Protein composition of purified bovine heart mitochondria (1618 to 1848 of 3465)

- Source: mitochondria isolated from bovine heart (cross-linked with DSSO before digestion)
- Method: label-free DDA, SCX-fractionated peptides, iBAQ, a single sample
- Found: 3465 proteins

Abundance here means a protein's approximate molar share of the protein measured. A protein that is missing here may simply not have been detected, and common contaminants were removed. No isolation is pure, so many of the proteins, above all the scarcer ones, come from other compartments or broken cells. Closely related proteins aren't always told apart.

ABCB6 (ABCB6 protein) [A5D7P7]: 7 ppm; ECSCR (Endothelial cell-specific chemotaxis regulator) [Q2KIX5]: 6.9 ppm, annotated in: cell membrane and cytoplasm; TMEM160 (Transmembrane protein 160) [Q24JY6]: 6.9 ppm, annotated in: mitochondrion; SERPINF2 (Alpha-2-antiplasmin) [P28800]: 6.9 ppm, annotated in: secreted; UTRN (Utrophin) [F1MRT9]: 6.9 ppm; GPT2 (Glutamic--pyruvic transaminase 2) [A0A3Q1M4C5]: 6.9 ppm; QKI (KH domain-containing RNA-binding protein QKI) [Q5W9D7]: 6.9 ppm, annotated in: nucleus and cytoplasm; TSPAN9 (Tetraspanin) [A0A3Q1LXV0]: 6.9 ppm; RNLS (Amino_oxidase domain-containing protein) [A0A3Q1NF84]: 6.9 ppm; DCTN6 (Dynactin subunit 6) [Q148G7]: 6.9 ppm, annotated in: cytoplasm and cytoskeleton; PSMA5 (Proteasome subunit alpha type-5) [Q5E987]: 6.9 ppm, annotated in: cytoplasm and nucleus; CRADD (CASP2 and RIPK1 domain containing adaptor with death domain) [A0A3Q1MBQ2]: 6.8 ppm; TM9SF4 (Transmembrane 9 superfamily member 4) [A5D7E2]: 6.8 ppm, annotated in: membrane and Golgi; PPP1R12B (Protein phosphatase 1 regulatory subunit) [G3X6Y0]: 6.8 ppm; SERPINB6 (Serpin B6) [O02739]: 6.8 ppm, annotated in: cytoplasm; RANBP1 (Ran-specific GTPase-activating protein) [Q3T0M7]: 6.7 ppm; DNM1L (Dynamin-1-like protein) [Q2KIA5]: 6.7 ppm, annotated in: cytoplasm and cytosol; ABCC1 (Multidrug resistance-associated protein 1) [Q8HXQ5]: 6.7 ppm, annotated in: cell membrane and basolateral cell membrane; ESYT1 (Extended synaptotagmin 1) [A0JN43]: 6.7 ppm; CD99L2 (CD99 antigen-like protein 2) [A1A4K1]: 6.7 ppm, annotated in: cell membrane and cell junction; CSNK2B (Casein kinase II subunit beta) [P67868]: 6.7 ppm, annotated in: nucleus.
CHMP6 (Charged multivesicular body protein 6) [Q148L0]: 6.7 ppm; MESD (LRP chaperone MESD) [Q3T0U1]: 6.7 ppm, annotated in: endoplasmic reticulum; NDRG3 (Protein NDRG3) [A7MB28]: 6.7 ppm; LOC530342 (Adenine nucleotide translocase lysine methyltransferase) [E1BNU4]: 6.7 ppm; BoLA-DQB (BoLa class II histocompatibility antigen, DQB*0101 beta chain) [Q9TVC8]: 6.6 ppm, annotated in: membrane; HNRNPF (Heterogeneous nuclear ribonucleoprotein F) [Q5E9J1]: 6.6 ppm, annotated in: nucleus and nucleoplasm; TESC (Tescalcin) [F1MDB6]: 6.6 ppm; LPP (Uncharacterized protein) [E1BMD6]: 6.6 ppm; DPM1 (Dolichol-phosphate mannosyltransferase subunit 1) [Q1JQ93]: 6.6 ppm, annotated in: endoplasmic reticulum; HOMER1 (Homer protein homolog 1) [Q2KJ56]: 6.6 ppm, annotated in: cytoplasm and postsynaptic density; NSUN4 (5-cytosine rRNA methyltransferase NSUN4) [Q0V8R7]: 6.6 ppm, annotated in: mitochondrion; CCT3 (T-complex protein 1 subunit gamma) [Q3T0K2]: 6.6 ppm, annotated in: cytoplasm; ITGA1 (Integrin subunit alpha 1) [F1MMN6]: 6.6 ppm; PNPLA8 (Patatin like phospholipase domain containing 8) [E1BE78]: 6.5 ppm; TFB1M (Mitochondrial dimethyladenosine transferase 1) [Q2TBQ0]: 6.5 ppm, annotated in: mitochondrion; CAP1 (Adenylyl cyclase-associated protein 1) [Q3SYV4]: 6.5 ppm, annotated in: cell membrane; DHRS7 (Dehydrogenase/reductase (SDR family) member 7) [Q24K14]: 6.5 ppm; ALDH1A1 (Aldehyde dehydrogenase 1A1) [P48644]: 6.5 ppm, annotated in: cytoplasm and cytosol; BORCS6 (BLOC-1-related complex subunit 6) [Q3SX20]: 6.5 ppm, annotated in: lysosome; RASIP1 (Ras interacting protein 1) [E1BDB1]: 6.5 ppm; PTBP1 (Polypyrimidine tract-binding protein 1) [Q8WN55]: 6.5 ppm, annotated in: nucleus.
STX17 (Syntaxin-17) [Q5E9Y2]: 6.5 ppm, annotated in: endoplasmic reticulum and smooth endoplasmic reticulum membrane; GUF1 (Translation factor GUF1, mitochondrial) [A6QLJ3]: 6.5 ppm, annotated in: mitochondrion; NUDT9 (NUDT9 protein) [A7MBI8]: 6.5 ppm; TMX2 (Thioredoxin-related transmembrane protein 2) [Q2TBU2]: 6.5 ppm, annotated in: endoplasmic reticulum and mitochondrion; OSBP (Oxysterol-binding protein) [E1BPW1]: 6.5 ppm; RPS17 (Small ribosomal subunit protein eS17) [A5PK63]: 6.4 ppm, annotated in: cytoplasm and nucleus; PTCD1 (Uncharacterized protein) [A0A3Q1MQ62]: 6.4 ppm; FLNB (Filamin B) [A0A3Q1M0Y7]: 6.4 ppm; C7 (Complement component C7) [Q29RQ1]: 6.4 ppm, annotated in: secreted and target cell membrane; SNTB1 (Uncharacterized protein) [F1MDV3]: 6.4 ppm; MTX3 (Metaxin 3) [F1MRE1]: 6.4 ppm; RUVBL1 (RuvB-like helicase) [A7MBG8]: 6.4 ppm; LOC524236 (Histone H2A) [F1MLQ1]: 6.4 ppm; COX10 (Protoheme IX farnesyltransferase, mitochondrial) [A5D7D6]: 6.4 ppm; CCT8 (T-complex protein 1 subunit theta) [Q3ZCI9]: 6.4 ppm, annotated in: cytoplasm and cytoskeleton; LOC618733 (Antigen peptide transporter 2) [E1BJS0]: 6.3 ppm; NDRG4 (NDRG family member 4) [A0A3Q1MBA1]: 6.3 ppm; ELANE (ELA2 protein) [A6QPP7]: 6.3 ppm; CHCHD7 (Coiled-coil-helix-coiled-coil-helix domain-containing protein 7) [Q17Q91]: 6.3 ppm, annotated in: mitochondrion; COPB1 (Coatomer subunit beta) [A0JN39]: 6.3 ppm, annotated in: cytoplasm and cytosol; MYOM3 (Myomesin 3) [A0A3Q1M9Y6]: 6.3 ppm.
DSTN (Destrin) [Q5E9D5]: 6.3 ppm; PTDSS1 (Phosphatidylserine synthase 1) [Q2KHY9]: 6.2 ppm, annotated in: endoplasmic reticulum; CENPV (GFA domain-containing protein) [G3N1U1]: 6.2 ppm; MTIF2 (Translation initiation factor IF-2, mitochondrial) [P46198]: 6.2 ppm, annotated in: mitochondrion; RPS7 (Small ribosomal subunit protein eS7) [A6H769]: 6.2 ppm, annotated in: cytoplasm and cytoskeleton; A0A3Q1M6R4 (Uncharacterized protein): 6.2 ppm; SELENOF (Selenoprotein F) [A8YXY3]: 6.2 ppm, annotated in: endoplasmic reticulum; CCNY (CCNY protein) [A6QQM1]: 6.1 ppm; EIF5A (Eukaryotic translation initiation factor 5A-1) [Q6EWQ7]: 6.1 ppm, annotated in: cytoplasm and nucleus; VPS25 (Vacuolar protein-sorting-associated protein 25) [Q5E9A6]: 6.1 ppm, annotated in: cytoplasm and endosome membrane; RBM39 (RNA binding motif protein 39) [A0A3Q1LWZ4]: 6.1 ppm; OLA1 (Obg-like ATPase 1) [Q2HJ33]: 6.1 ppm, annotated in: cytoplasm and nucleus; NUMA1 (Nuclear mitotic apparatus protein 1) [F1N7I5]: 6.1 ppm; ARPC1A (Actin-related protein 2/3 complex subunit 1A) [Q1JP79]: 6 ppm, annotated in: cytoplasm and cytoskeleton; CAPRIN1 (Caprin-1) [Q1LZB6]: 6 ppm, annotated in: cytoplasm and cytoplasmic ribonucleoprotein granule; MAGT1 (Magnesium transporter 1) [G3MY77]: 6 ppm; CD44 (CD44 antigen) [Q29423]: 6 ppm, annotated in: cell membrane and cell projection; ESYT2 (Extended synaptotagmin 2) [F1MN29]: 6 ppm; SELENBP1 (Methanethiol oxidase) [Q2KJ32]: 6 ppm, annotated in: nucleus and cytoplasm; STARD10 (StAR related lipid transfer domain containing 10) [F1MXU5]: 6 ppm; FARSB (B5 domain-containing protein) [A8E4P2]: 6 ppm.
SEC61A1 (Protein transport protein Sec61 subunit alpha isoform 1) [Q5EA68]: 6 ppm, annotated in: endoplasmic reticulum; NQO1 (NAD(P)H dehydrogenase, quinone 1) [Q3ZBH2]: 5.9 ppm; RPS2 (Small ribosomal subunit protein uS5) [O18789]: 5.9 ppm, annotated in: cytoplasm and nucleus; MMRN2 (Multimerin 2) [E1BJW3]: 5.9 ppm; MAP2K2 (MAP2K2 protein) [Q17QH2]: 5.8 ppm; TARDBP (TAR DNA binding protein) [Q2KJ45]: 5.8 ppm; PLG (Plasminogen) [P06868]: 5.8 ppm, annotated in: secreted; SNRPD2 (Small nuclear ribonucleoprotein Sm D2) [Q3SZF8]: 5.8 ppm, annotated in: cytoplasm and cytosol; OMA1 (Metalloendopeptidase OMA1, mitochondrial) [Q3SZN3]: 5.8 ppm, annotated in: mitochondrion; CEP170 (Centrosomal protein 170) [A0A3Q1MJG9]: 5.8 ppm; VPS29 (Vacuolar protein sorting-associated protein 29) [Q3T0M0]: 5.8 ppm, annotated in: cytoplasm and membrane; PXDN (Uncharacterized protein) [A0A3Q1LMN6]: 5.7 ppm; AGRN (Agrin) [F1MSI2]: 5.7 ppm; MAP3K20 (Protein kinase domain-containing protein) [A0A3Q1N590]: 5.7 ppm; MCFD2 (Multiple coagulation factor deficiency 2) [Q3MHJ4]: 5.7 ppm; MOCS1 (Molybdenum cofactor biosynthesis protein 1) [Q1JQD7]: 5.7 ppm; PLPP3 (Phospholipid phosphatase 3) [Q3SZE3]: 5.7 ppm, annotated in: cell membrane and basolateral cell membrane; EMC1 (ER membrane protein complex subunit 1) [A0A3Q1LW48]: 5.7 ppm; GNAI3 (G protein subunit alpha i3) [Q3ZCA7]: 5.7 ppm; CBR3 (Carbonyl reductase 3) [Q0VC97]: 5.6 ppm; A0A3Q1LU84 (Ig-like domain-containing protein): 5.6 ppm.
COX19 (Cytochrome c oxidase assembly protein COX19) [A8E4L1]: 5.6 ppm, annotated in: cytoplasm and cytosol; HNRNPA3 (Heterogeneous nuclear ribonucleoprotein A3) [E1BEG2]: 5.6 ppm; SYNPO2L (Synaptopodin 2 like) [E1BDC7]: 5.6 ppm; ACAA1 (Acetyl-CoA acyltransferase 1) [Q3ZC41]: 5.6 ppm; STX8 (Syntaxin-8) [Q3T075]: 5.6 ppm, annotated in: membrane; MBNL1 (MBNL1 protein) [A5PJM0]: 5.6 ppm; RAB4A (Ras-related protein Rab-4A) [Q2TBH7]: 5.6 ppm, annotated in: membrane and cytoplasm; SEC23A (Protein transport protein Sec23A) [A2VDL8]: 5.6 ppm, annotated in: cytoplasmic vesicle and copii-coated vesicle membrane; MPP7 (MAGUK p55 subfamily member 7) [A6QQZ7]: 5.5 ppm, annotated in: membrane and lateral cell membrane; COL18A1 (Collagen type XVIII alpha 1 chain) [F1N6W9]: 5.5 ppm; AZU1 (Azurocidin 1) [G3N0Q8]: 5.5 ppm; PBXIP1 (Pre-B-cell leukemia transcription factor-interacting protein 1) [A6QLY7]: 5.5 ppm, annotated in: cytoplasm and cytoskeleton; CORO1C (Coronin) [A2VDN8]: 5.5 ppm; ECHDC3 (Enoyl-CoA hydratase domain containing 3) [E1BLR8]: 5.5 ppm; RPL23 (Large ribosomal subunit protein uL14) [Q3T057]: 5.5 ppm, annotated in: cytoplasm; LTF (Lactotransferrin) [P24627]: 5.5 ppm, annotated in: secreted and cytoplasmic granule; POGLUT1 (Protein O-glucosyltransferase 1) [Q5E9Q1]: 5.4 ppm, annotated in: endoplasmic reticulum; PGLYRP1 (Peptidoglycan recognition protein 1) [Q8SPP7]: 5.4 ppm, annotated in: secreted and cytoplasmic granule; TCP1 (T-complex protein 1 subunit alpha) [Q32L40]: 5.4 ppm, annotated in: cytoplasm and cytosol; ELMOD2 (ELMO domain-containing protein 2) [Q08DZ3]: 5.4 ppm; TKT (Transketolase) [Q6B855]: 5.4 ppm.
UCHL1 (Ubiquitin carboxyl-terminal hydrolase isozyme L1) [P23356]: 5.4 ppm, annotated in: cytoplasm and endoplasmic reticulum; MICU2 (EFHA1 protein) [A4FV38]: 5.4 ppm; TPT1 (Translationally-controlled tumor protein) [Q5E984]: 5.4 ppm, annotated in: cytoplasm; MCRIP2 (MAPK regulated corepressor interacting protein 2) [Q0II70]: 5.4 ppm, annotated in: cytoplasm and stress granule; LUM (Lumican) [Q05443]: 5.4 ppm, annotated in: secreted and extracellular space; WARS2 (Tryptophan--tRNA ligase, mitochondrial) [Q3T099]: 5.3 ppm, annotated in: mitochondrion; VPS13A (Uncharacterized protein) [F1MM35]: 5.3 ppm; PTCD2 (Pentatricopeptide repeat-containing protein 2, mitochondrial) [Q3SZ55]: 5.3 ppm, annotated in: mitochondrion; CLIC2 (Chloride intracellular channel 2) [A2VE46]: 5.3 ppm; CDH5 (Cadherin-5) [Q6URK6]: 5.3 ppm, annotated in: cell junction and adherens junction; F3 (Tissue factor) [P30931]: 5.3 ppm, annotated in: membrane; CCT4 (T-complex protein 1 subunit delta) [Q2T9X2]: 5.3 ppm, annotated in: cytoplasm and melanosome; MAPRE3 (Microtubule associated protein RP/EB family member 3) [Q0VC55]: 5.3 ppm; SERAC1 (Protein SERAC1) [Q2TBM9]: 5.3 ppm, annotated in: mitochondrion and endoplasmic reticulum; TAPT1 (Transmembrane anterior posterior transformation 1) [F1MN55]: 5.2 ppm; STIP1 (Stress-induced-phosphoprotein 1) [Q3ZBZ8]: 5.2 ppm, annotated in: cytoplasm and nucleus; THYN1 (Thymocyte nuclear protein 1) [A0A3Q1MXF1]: 5.2 ppm; TMED5 (Transmembrane emp24 domain-containing protein 5) [Q2KJ84]: 5.2 ppm, annotated in: endoplasmic reticulum and Golgi; SMAP1 (Small ArfGAP 1) [A0A3Q1LMH0]: 5.2 ppm; CCDC69 (Coiled-coil domain-containing protein 69) [A6QNP9]: 5.1 ppm, annotated in: cytoplasm and cytoskeleton; FTH1 (Ferritin heavy chain) [O46414]: 5.1 ppm, annotated in: cytoplasm and lysosome.
LEMD2 (LEM domain containing 2) [E1B828]: 5.1 ppm; SH3GLB1 (Endophilin-B1) [Q32LM0]: 5.1 ppm, annotated in: cytoplasm and Golgi; SLC25A35 (Solute carrier family 25 member 35) [Q58DS3]: 5.1 ppm, annotated in: mitochondrion; CCT5 (Chaperonin containing TCP1 subunit 5) [F1MWD3]: 5.1 ppm; TAP1 (TAP1 protein) [A6QPZ6]: 5.1 ppm; SSB (Lupus La protein homolog) [P10881]: 5.1 ppm, annotated in: nucleus; ASRGL1 (Isoaspartyl peptidase/L-asparaginase) [Q32LE5]: 5.1 ppm, annotated in: cytoplasm; STAT1 (Signal transducer and activator of transcription) [A0A3S5ZPJ6]: 5 ppm; BCAP29 (B-cell receptor-associated protein 29) [Q32KL9]: 5 ppm, annotated in: endoplasmic reticulum; VPS35 (Vacuolar protein sorting-associated protein 35) [Q2HJG5]: 5 ppm, annotated in: cytoplasm and membrane; ENY2 (Transcription and mRNA export factor ENY2) [Q3ZBJ0]: 5 ppm, annotated in: nucleus and nucleoplasm; SNX1 (Sorting nexin-1) [Q05B62]: 5 ppm, annotated in: endosome membrane and Golgi; FCGRT (FCGRT protein) [Q3T119]: 5 ppm; DPT (Dermatopontin) [P19427]: 5 ppm, annotated in: secreted and extracellular space; NME1-2/NME1-1 (Nucleoside diphosphate kinase A 2) [P52175]: 5 ppm, annotated in: cytoplasm and cell membrane; TDRKH (Tudor and KH domain containing) [F1MUI1]: 5 ppm; TBCA (Tubulin-specific chaperone A) [P48427]: 5 ppm, annotated in: cytoplasm and cytoskeleton; ANP32A (Acidic leucine-rich nuclear phosphoprotein 32 family member A) [P51122]: 5 ppm, annotated in: nucleus and cytoplasm; IPO5 (Importin 5) [A0A3Q1LV36]: 5 ppm; ADCK5 (AarF domain containing kinase 5) [F1N2C7]: 5 ppm; AAMDC (Mth938 domain-containing protein) [Q32PA8]: 4.9 ppm, annotated in: cytoplasm.
PLIN3 (Perilipin) [Q3SX32]: 4.9 ppm; SUMO1 (Small ubiquitin-related modifier 1) [Q5E9D1]: 4.9 ppm, annotated in: nucleus and cytoplasm; EMC4 (ER membrane protein complex subunit 4) [Q3T0K8]: 4.9 ppm, annotated in: endoplasmic reticulum; RBM14 (RNA-binding protein 14) [Q5EA36]: 4.9 ppm, annotated in: nucleus and nucleolus; CAND2 (TIP120 domain-containing protein) [E1BNE2]: 4.9 ppm; C1H3orf33 (Chromosome 1 C3orf33 homolog) [E1B722]: 4.9 ppm; COPE (Coatomer subunit epsilon) [Q28104]: 4.9 ppm, annotated in: cytoplasm and Golgi; JAM2 (Junctional adhesion molecule 2) [A4IFI9]: 4.9 ppm; TMEM33 (Transmembrane protein 33) [A0A3Q1M5C4]: 4.9 ppm; CORO1B (Coronin) [H7BWW0]: 4.9 ppm; PTRHD1 (Putative peptidyl-tRNA hydrolase PTRHD1) [Q3SZ85]: 4.9 ppm; NAP1L4 (Nucleosome assembly protein 1-like 4) [Q2TA40]: 4.9 ppm, annotated in: nucleus and cytoplasm; VAMP7 (Vesicle-associated membrane protein 7) [Q17QI5]: 4.9 ppm, annotated in: cytoplasmic vesicle and secretory vesicle membrane; CPT1A (Carnitine palmitoyltransferase 1A) [A0A3Q1LMV3]: 4.8 ppm; CSE1L (Exportin-2) [A5D785]: 4.8 ppm, annotated in: cytoplasm and nucleus; MRPL35 (Large ribosomal subunit protein bL35m) [Q3SZA9]: 4.8 ppm, annotated in: mitochondrion; RARS2 (Probable arginine--tRNA ligase, mitochondrial) [Q0P5H7]: 4.8 ppm, annotated in: mitochondrion; PDLIM4 (PDZ and LIM domain protein 4) [Q3T005]: 4.8 ppm, annotated in: cytoplasm and cytoskeleton; APOF (APOF protein) [Q17QH1]: 4.8 ppm; TACO1 (Translational activator of cytochrome c oxidase I) [E1BJK7]: 4.8 ppm; TMUB2 (Transmembrane and ubiquitin-like domain-containing protein 2) [Q2HJA8]: 4.7 ppm, annotated in: membrane.
GAR1 (H/ACA ribonucleoprotein complex subunit) [F1MRF7]: 4.7 ppm; HSPA12A (Heat shock protein family A (Hsp70) member 12A) [A0A3Q1M166]: 4.7 ppm; SCAMP3 (Secretory carrier-associated membrane protein 3) [Q58DR5]: 4.7 ppm, annotated in: membrane; CTTN (Cortactin) [Q1RMR3]: 4.7 ppm; YES1 (Tyrosine-protein kinase) [A7MB57]: 4.6 ppm; NCL (Uncharacterized protein) [E1B8K6]: 4.6 ppm; SEC11A (Signal peptidase complex catalytic subunit SEC11A) [P67810]: 4.6 ppm, annotated in: endoplasmic reticulum; NCAM1 (Neural cell adhesion molecule 1) [P31836]: 4.6 ppm, annotated in: cell membrane; LIPT2 (Putative lipoyltransferase 2, mitochondrial) [E1BI46]: 4.6 ppm; JUP (Junction plakoglobin) [Q8SPJ1]: 4.6 ppm, annotated in: cell junction and adherens junction; DUSP3 (Dual specificity protein phosphatase) [A7YY43]: 4.6 ppm; RPSA (Small ribosomal subunit protein uS2) [P26452]: 4.6 ppm, annotated in: cell membrane and cytoplasm; RPUSD4 (Mitochondrial RNA pseudouridine synthase RPUSD4) [A0A140T8A7]: 4.6 ppm; NAPG (Gamma-soluble NSF attachment protein) [P81127]: 4.6 ppm, annotated in: membrane and Golgi; PURA (Purine rich element binding protein A) [E1BMW9]: 4.5 ppm; RPS6 (Small ribosomal subunit protein eS6) [Q5E995]: 4.5 ppm, annotated in: cytoplasm and nucleus; SKIC8 (Superkiller complex protein 8) [Q32LN7]: 4.5 ppm, annotated in: nucleus and cytoplasm; LGB (Beta-lactoglobulin) [P02754]: 4.5 ppm, annotated in: secreted; VPS28 (Vacuolar protein sorting-associated protein 28 homolog) [Q3T178]: 4.5 ppm, annotated in: cell membrane and late endosome membrane; ATP6V0A1 (V-type proton ATPase 116 kDa subunit a 1) [Q29466]: 4.5 ppm, annotated in: cytoplasmic vesicle and clathrin-coated vesicle membrane; PON2 (Serum paraoxonase/arylesterase 2) [Q58DS7]: 4.5 ppm, annotated in: membrane.
LARGE1 (LARGE xylosyl- and glucuronyltransferase 1) [E1BDI0]: 4.5 ppm; NCSTN (Nicastrin) [A0A3Q1MDC6]: 4.5 ppm; MMGT1 (ER membrane protein complex subunit 5) [Q32LC4]: 4.5 ppm, annotated in: endoplasmic reticulum and Golgi; SPATA20 (Spermatogenesis-associated protein 20) [A4FV36]: 4.5 ppm; CYP4B1 (Cytochrome P450, family 4, subfamily B, polypeptide 1) [Q148E6]: 4.5 ppm; FUS (RNA-binding protein FUS) [Q28009]: 4.5 ppm, annotated in: nucleus; MCTS1 (Malignant T-cell-amplified sequence 1) [Q2KIE4]: 4.5 ppm, annotated in: cytoplasm; PITRM1 (Pitrilysin metallopeptidase 1) [F1MFA3]: 4.5 ppm; ORM1 (Alpha-1-acid glycoprotein) [Q3SZR3]: 4.5 ppm, annotated in: secreted; AIMP1 (Aminoacyl tRNA synthetase complex interacting multifunctional protein 1) [A0A3Q1MI13]: 4.5 ppm; MRPS12 (Small ribosomal subunit protein uS12m) [Q29RU1]: 4.5 ppm, annotated in: mitochondrion; HRG (Histidine-rich glycoprotein) [F1MKS5]: 4.4 ppm; CAMK2B (Calcium/calmodulin-dependent protein kinase type II subunit beta) [Q3MHJ9]: 4.4 ppm, annotated in: cytoplasm and cytoskeleton; BPNT1 (3'(2'),5'-bisphosphate nucleotidase 1) [Q3ZCK3]: 4.4 ppm; TOM1L2 (Target of myb1 like 2 membrane trafficking protein) [A0A3Q1N3D0]: 4.4 ppm; EIF4A1 (Eukaryotic initiation factor 4A-I) [Q3SZ54]: 4.4 ppm, annotated in: cytoplasm and perinuclear region; MARS2 (Methionine--tRNA ligase, mitochondrial) [A6H7E1]: 4.4 ppm, annotated in: mitochondrion; HACD1 (Very-long-chain (3R)-3-hydroxyacyl-CoA dehydratase) [F1MXJ1]: 4.4 ppm; SYNGR2 (Synaptogyrin-2) [A7E3W5]: 4.4 ppm, annotated in: cytoplasmic vesicle membrane and cytoplasmic vesicle; GNA13 (G protein subunit alpha 13) [G5E6P3]: 4.4 ppm; KANK3 (KN motif and ankyrin repeat domains 3) [E1BNU3]: 4.4 ppm.